# SMTN (Smoothelin) in Homo sapiens [P53814] (entries 1 to 211 of 635)

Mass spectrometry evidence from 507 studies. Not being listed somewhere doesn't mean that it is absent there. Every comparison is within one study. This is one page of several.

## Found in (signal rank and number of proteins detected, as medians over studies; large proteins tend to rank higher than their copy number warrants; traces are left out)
- colon submucosa/wall — no. 99 of 3000 (1 study)
- urinary bladder — no. 210 of 4600 (1 study)
- prostate — no. 140 of 1600 (4 studies, 130 to 4200)
- tumor — no. 340 of 6200 (1 study)
- appendix — no. 210 of 2000 (1 study)
- femoral artery — no. 290 of 3600 (1 study)
- infrarenal aorta — no. 250 of 2300 (1 study)
- carotid atherosclerotic plaque — no. 320 of 3000 (2 studies, 210 to 430)
- thoracic aorta — no. 520 of 6800 (1 study)
- fibroblastic foci — no. 330 of 2700 (1 study)
- umbilical artery — no. 150 of 500 (1 study)
- gastric tumor stroma — no. 280 of 1500 (1 study)
- renal proximal tubular epithelial cells (Homo sapiens with BK polyomavirus) — no. 630 of 7500 (1 study)
- colon — no. 450 of 3500 (8 studies, middle half 180 to 1300)
- left atrium — no. 620 of 5300 (1 study)
- renal proximal tubular epithelial cells — no. 760 of 7500 (1 study)
- bone marrow mesenchymal stem cells — no. 810 of 7100 (1 study)
- fibroblasts (Homo sapiens with Murine respirovirus) — no. 960 of 7300 (1 study)
- uterosacral ligament — no. 330 of 870 (1 study)
- urothelial cells (Homo sapiens with BK polyomavirus) — no. 980 of 7500 (1 study)
- RKO cells — no. 840 of 5200 (9 studies, middle half 660 to 1100)
- HFFF2 cells (Homo sapiens with Human betaherpesvirus 5) — no. 980 of 6800 (1 study)
- OVCAR-8 cells — no. 1000 of 6600 (1 study)
- luminal progenitor cells — no. 940 of 5800 (1 study)
- HUVEC-CS cells — no. 980 of 5900 (1 study)
- HFF-1 cells (Homo sapiens with Human betaherpesvirus 5) — no. 920 of 5100 (1 study)
- MRC-5 cells — no. 770 of 3500 (1 study)
- Burkitt lymphoma tumor — no. 930 of 4900 (1 study)
- ES-2 cells — no. 930 of 4800 (1 study)
- urothelial cells — no. 1200 of 7500 (1 study)
- kidney tubular epithelial cells — no. 1300 of 9200 (1 study)
- CHME3 cells — no. 840 of 3800 (1 study)
- blood platelets — no. 700 of 2600 (4 studies, 590 to 1100)
- coronary artery — no. 420 of 880 (1 study)
- fibroblasts (Homo sapiens with Human betaherpesvirus 5) — no. 1200 of 6900 (1 study)
- visceral adipose tissue — no. 720 of 2500 (1 study)
- outer foreskin — no. 360 of 600 (1 study)
- spleen — no. 850 of 3200 (1 study)
- BJ-5ta cells — no. 1200 of 6400 (1 study)
- LM2 cells — no. 1300 of 7400 (1 study)
- AC16 cells (Homo sapiens with Severe acute respiratory syndrome coronavirus 2) — no. 1000 of 4400 (1 study)
- right atrium — no. 1100 of 5200 (2 studies, 910 to 1400)
- lentoid bodies — no. 1500 of 8700 (1 study)
- HFFF-TERT fibroblasts (Homo sapiens with Human betaherpesvirus 5) — no. 1400 of 7000 (2 studies, 960 to 1700)
- seminal vesicle — no. 700 of 1800 (1 study)
- soleus muscle — no. 1100 of 4700 (2 studies, 610 to 1700)
- platelets — no. 980 of 3300 (4 studies, 710 to 1400)
- osteoblasts — no. 1400 of 7100 (1 study)
- synovial fibroblasts — no. 810 of 2200 (1 study)
- 1BR3-hTERT cells — no. 1500 of 7400 (1 study)
- trophectoderm stem cells — no. 960 of 3000 (1 study)
- hTERT RPE-1 cells — no. 1500 of 7100 (3 studies, 1400 to 1800)
- foreskin fibroblasts — no. 1600 of 7200 (1 study)
- MD55A3 cells — no. 1600 of 7700 (1 study)
- BeWo b30 cells — no. 1200 of 4000 (1 study)
- nasal mucosa — no. 1200 of 4000 (1 study)
- temporal artery — no. 1200 of 4200 (1 study)
- hepatic stellate cells — no. 1600 of 6400 (1 study)
- intestine — no. 950 of 2400 (2 studies, 600 to 1300)
- 1321N1 cells — no. 2100 of 11000 (1 study)
- colorectal tumor — no. 1300 of 4000 (5 studies, 1000 to 2800)
- osteosarcoma cells — no. 1700 of 7100 (1 study)
- mesenchymal stem cells — no. 1600 of 6300 (3 studies, 1400 to 1700)
- occipital artery — no. 1300 of 4200 (1 study)
- mural thrombus — no. 860 of 1700 (1 study)
- T24 cells — no. 1600 of 5700 (3 studies, 660 to 5100)
- TIG-3 cells — no. 1700 of 6700 (1 study)
- kidney tubulointerstitium — no. 1700 of 6800 (1 study)
- heart left ventricle — no. 1400 of 4300 (4 studies, 1100 to 1600)
- RCC4 cells — no. 1700 of 6300 (1 study)
- Hep3B2.1-7 cells — no. 1700 of 6600 (1 study)
- cultured breast cell line — no. 1800 of 6900 (1 study)
- fibroblasts — no. 1800 of 7000 (4 studies, 970 to 2500)
- Huh7 cells — no. 1900 of 8200 (5 studies, 710 to 4200)
- LX-2 cells — no. 1800 of 7300 (2 studies, 1700 to 2000)
- dermal microvascular endothelial cells — no. 1800 of 6700 (2 studies, 1100 to 2500)
- blood serum — no. 810 of 1300 (1 study)
- myoblasts — no. 1300 of 3400 (1 study)
- myoblasts (Homo sapiens with Zika virus) — no. 1300 of 3300 (1 study)
- skeletal muscle fibers — no. 1100 of 2400 (3 studies, 430 to 1400)
- giant cell tumor of bone cells — no. 1900 of 7000 (1 study)
- ACHN cells — no. 1400 of 3400 (1 study)
- coronary artery smooth muscle cells — no. 1400 of 3600 (2 studies, 1300 to 1400)
- adipose-derived stem cells — no. 1300 of 3100 (1 study)
- WPMY-1 cells — no. 1300 of 3100 (1 study)
- melanoma — no. 2100 of 7300 (1 study)
- podocytes — no. 1300 of 2700 (2 studies, 1000 to 1500)
- left ventricle — no. 1700 of 5000 (5 studies, 1000 to 3100)
- JHOC-5 cells — no. 2000 of 6900 (2 studies, 1300 to 2700)
- fibroblasts (Homo sapiens with human cytomegalovirus) — no. 2000 of 6600 (1 study)
- cancer-associated fibroblasts — no. 2000 of 6700 (2 studies, 2000 to 2100)
- HMC3 cells — no. 2300 of 8100 (2 studies, 1500 to 3000)
- ARPE-19 cells — no. 2300 of 8300 (1 study)
- cholangiocytes — no. 2200 of 7500 (1 study)
- colon mucosa — no. 1500 of 3700 (4 studies, 350 to 1900)
- heart — no. 1600 of 4200 (3 studies, 1100 to 2600)
- synovial membrane — no. 2100 of 7000 (1 study)
- SU.86.86 cells — no. 2300 of 7900 (1 study)
- AC16 cells — no. 2100 of 6500 (2 studies, 1900 to 2200)
- KM12SM cells — no. 2100 of 6700 (1 study)
- lymph node perfusate — no. 990 of 1500 (1 study)
- esophagus — no. 2000 of 5800 (3 studies, 1200 to 2200)
- type 2 skeletal muscle fibers — no. 1100 of 1900 (1 study)
- epithelium overlying fibroblastic foci — no. 1300 of 2500 (1 study)
- peripheral blood mononuclear cells — no. 2100 of 6500 (2 studies, 1400 to 2800)
- RPTEC/TERT1 cells — no. 1700 of 4000 (1 study)
- bronchial epithelial cells — no. 1600 of 3600 (2 studies, 750 to 2400)
- pancreatic neuroendocrine neoplasm — no. 2200 of 7000 (1 study)
- HFFF-TERT fibroblasts (Homo sapiens with Vaccinia virus) — no. 2200 of 6900 (2 studies, 850 to 3600)
- meninges — no. 1300 of 2400 (1 study)
- SNU-423 cells — no. 2200 of 6600 (1 study)
- HT-1080 cells — no. 2400 of 8200 (3 studies, 1800 to 3100)
- MDA-MB-231 cells — no. 2100 of 6000 (16 studies, middle half 1500 to 2900)
- mitral valve — no. 1500 of 3000 (1 study)
- RPE1 cells — no. 1900 of 4600 (3 studies, 1400 to 2300)
- HFFF-TERT fibroblasts — no. 2300 of 6900 (2 studies, 1000 to 3600)
- bronchial epithelial cells (Homo sapiens with Severe acute respiratory syndrome coronavirus 2) — no. 2100 of 5400 (1 study)
- pancreatic tumor — no. 2600 of 8200 (2 studies, 1600 to 3500)
- SW1990 cells — no. 2400 of 7000 (1 study)
- type 1 skeletal muscle fibers — no. 1200 of 1900 (1 study)
- skin fibroblasts — no. 1900 of 4300 (6 studies, 1600 to 2700)
- embryonic stem cells — no. 2700 of 9000 (1 study)
- A1847 cells — no. 1900 of 4400 (1 study)
- Hs 578T cells — no. 2200 of 5600 (2 studies, 1100 to 3200)
- liver sinusoidal endothelial cells — no. 2400 of 6800 (1 study)
- tumor pericytes — no. 2200 of 5600 (1 study)
- skeletal muscle — no. 1800 of 3900 (4 studies, 1300 to 3100)
- HFF-1 cells — no. 2200 of 5400 (3 studies, 1800 to 5000)
- KBM-7 cells — no. 2600 of 7500 (1 study)
- keratinocytes — no. 1900 of 4200 (3 studies, 1800 to 2900)
- dermal fibroblasts — no. 2200 of 5700 (8 studies, middle half 1600 to 2700)
- honeycomb cyst airway — no. 1800 of 3500 (1 study)
- testis — no. 2300 of 5700 (1 study)
- gingival fibroblasts (Homo sapiens with Human alphaherpesvirus 1) — no. 2200 of 5200 (1 study)
- SK-MEL-28 cells — no. 3200 of 11000 (1 study)
- myocardium — no. 1600 of 2800 (1 study)
- colorectal adenoma — no. 2200 of 5200 (2 studies, 2000 to 2500)
- brain endothelial cells — no. 2800 of 8500 (1 study)
- BT-549 cells — no. 2300 of 5400 (2 studies, 2000 to 2600)
- KM12C cells — no. 2600 of 6800 (1 study)
- dermal lymphatic endothelial cells — no. 2100 of 4600 (1 study)
- U-87 MG cells — no. 2800 of 7900 (2 studies, 2600 to 3000)
- HFFF2 cells — no. 2600 of 6700 (1 study)
- SaOS-2 cells — no. 2600 of 7000 (1 study)
- HGEK-16 gingival keratinocytes (Homo sapiens with Aggregatibacter aphrophilus with Aggregatibacter actinomycetemcomitans) — no. 1800 of 3300 (1 study)
- head and neck squamous cell carcinoma tumor — no. 3000 of 9200 (1 study)
- carotid artery — no. 1500 of 2200 (1 study)
- interventricular septum — no. 2400 of 5400 (1 study)
- BLM cells — no. 2800 of 7700 (1 study)
- bronchial epithelial cells (Homo sapiens with Severe acute respiratory syndrome-related coronavirus) — no. 2400 of 5400 (1 study)
- A375 cells — no. 2600 of 6800 (5 studies, 2300 to 3000)
- cardiac endothelial cells — no. 3000 of 8400 (1 study)
- lung — no. 2800 of 7300 (4 studies, 1200 to 4500)
- blood outgrowth endothelial cells — no. 3000 of 8300 (1 study)
- 143B cells — no. 2200 of 4500 (1 study)
- HGEK-16 gingival keratinocytes (Homo sapiens with Aggregatibacter actinomycetemcomitans) — no. 1900 of 3300 (1 study)
- HMEC-1 cells — no. 1900 of 3300 (1 study)
- SW620 cells — no. 2700 of 6700 (4 studies, 1000 to 3400)
- brain microvascular endothelial cells — no. 2300 of 4900 (5 studies, 1400 to 2900)
- bone marrow mesenchymal stromal cells — no. 2500 of 5800 (1 study)
- kidney endothelial cells — no. 3100 of 8500 (1 study)
- aortic endothelial cells — no. 3100 of 8600 (1 study)
- coronary artery endothelial cells — no. 2300 of 4800 (2 studies, 2100 to 2500)
- HGEK-16 gingival keratinocytes (Homo sapiens with Aggregatibacter aphrophilus) — no. 1900 of 3300 (1 study)
- lung endothelial cells — no. 3100 of 8500 (1 study)
- LS180 cells — no. 3600 of 11000 (1 study)
- D283 Med cells — no. 3400 of 9600 (1 study)
- MFM223 and MDA-MB-231 cells — no. 2900 of 6900 (1 study)
- U2OS cells — no. 2800 of 6600 (13 studies, middle half 1500 to 3700)
- dental pulp stem cells — no. 2300 of 4400 (1 study)
- transplanted colon organoids — no. 2400 of 4700 (1 study)
- skin — no. 2400 of 4700 (5 studies, 440 to 3700)
- rectal cancer — no. 2300 of 4000 (1 study)
- SW480 cells — no. 3200 of 7900 (5 studies, 1700 to 5300)
- MDA-MB-468 cells — no. 3400 of 8800 (2 studies, 2800 to 3900)
- left ventricle myocardium — no. 1900 of 2800 (1 study)
- liver endothelial cells — no. 3300 of 8400 (1 study)
- PC-3 cells — no. 3100 of 6900 (7 studies, 1300 to 5600)
- pancreatic stroma — no. 2700 of 5300 (1 study)
- NCI-H929 cells — no. 3400 of 8500 (1 study)
- right atrial appendage — no. 2300 of 3900 (1 study)
- ileum — no. 2200 of 3500 (1 study)
- pleura — no. 2800 of 5500 (1 study)
- KM12 cells — no. 3100 of 6700 (1 study)
- 22Rv1 cells — no. 3000 of 6100 (2 studies, 2400 to 3500)
- DU145 cells — no. 3000 of 6200 (2 studies, 2800 to 3200)
- colon organoids — no. 3300 of 7500 (1 study)
- HGEK-16 gingival keratinocytes — no. 2100 of 3100 (1 study)
- exocrine pancreas parenchyma — no. 3000 of 5900 (1 study)
- adrenal gland — no. 3200 of 6900 (2 studies, 3000 to 3400)
- SiHa cells (Homo sapiens with Human papillomavirus type 16) — no. 2400 of 3900 (1 study)
- SUM159PT cells — no. 3200 of 6800 (2 studies, 2200 to 4300)
- HK-2 cells — no. 2700 of 4600 (2 studies, 2200 to 3100)
- endothelial colony forming cells — no. 3600 of 8300 (1 study)
- lung adenocarcinoma cells — no. 3300 of 7100 (2 studies, 2200 to 4400)
- SK-N-SH cells (Homo sapiens with Severe acute respiratory syndrome coronavirus 2) — no. 2700 of 4600 (1 study)
- meibomian gland carcinoma cells — no. 2400 of 3800 (1 study)
- HK-2 cells (Homo sapiens with Severe acute respiratory syndrome coronavirus 2) — no. 2600 of 4300 (1 study)
- jejunal mucosa — no. 3200 of 6400 (1 study)
- lung tumor — no. 3300 of 6800 (2 studies, 2600 to 4000)
- embryoid bodies — no. 3400 of 7200 (1 study)
- K029A cells — no. 3300 of 6600 (1 study)
- kidney tubules — no. 2800 of 5000 (1 study)
- lung microvascular endothelial cells — no. 2800 of 4600 (1 study)
- Calu-3 cells (Homo sapiens with Severe acute respiratory syndrome coronavirus 2) — no. 3500 of 7400 (2 studies, 2900 to 4100)
- N/TERT keratinocytes — no. 2800 of 4700 (1 study)
- prostate cancer cells — no. 3100 of 5800 (2 studies, 510 to 5700)
- trophectoderm-like cells — no. 3800 of 8600 (1 study)
- paraganglioma — no. 2400 of 3500 (1 study)
- metastatic pancreatic ductal adenocarcinoma tumor — no. 3400 of 7000 (1 study)
- THP-1 cells — no. 2800 of 4400 (3 studies, 870 to 4300)